**Equus caballus SPTB spectrin, beta, erythrocytic**

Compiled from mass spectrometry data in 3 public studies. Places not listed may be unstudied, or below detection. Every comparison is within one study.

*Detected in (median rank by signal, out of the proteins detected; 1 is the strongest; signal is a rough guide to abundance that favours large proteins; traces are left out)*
right atrium — rank 570 of 4800 (1 study)
right ventricle — rank 580 of 4600 (1 study)
left ventricle — rank 610 of 4500 (1 study)
left atrium — rank 1100 of 3500 (2 studies, 530 to 1700)
deep digital flexor tendon — rank 2100 of 3900 (1 study)
superficial digital flexor tendon — rank 3100 of 4600 (1 study)

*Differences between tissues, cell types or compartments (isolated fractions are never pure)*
deep digital flexor tendon vs common digital extensor tendon [Equus caballus]: 2.4x higher (n=19)